**3'(2'),5'-bisphosphate nucleotidase 1 (BPNT1), Equus caballus**

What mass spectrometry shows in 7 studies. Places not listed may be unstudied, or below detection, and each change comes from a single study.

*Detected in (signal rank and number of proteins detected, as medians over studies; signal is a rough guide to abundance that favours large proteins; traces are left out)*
• right ventricle | #1300 of 4600 (1 study)
• endometrium | #980 of 2000 (1 study)
• left ventricle | #1400 of 3600 (2 studies, 1300 to 1400)
• right atrium | #1500 of 3900 (2 studies, 1200 to 1700)
• articular cartilage | #1500 of 3000 (1 study)
• myofibroblasts | #1500 of 3200 (1 study)
• left atrium | #1600 of 3100 (3 studies, 1100 to 1600)
• common digital extensor tendon | #2600 of 3800 (1 study)
• deep digital flexor tendon | #2700 of 3900 (1 study)
• superficial digital flexor tendon | #3000 of 4600 (1 study)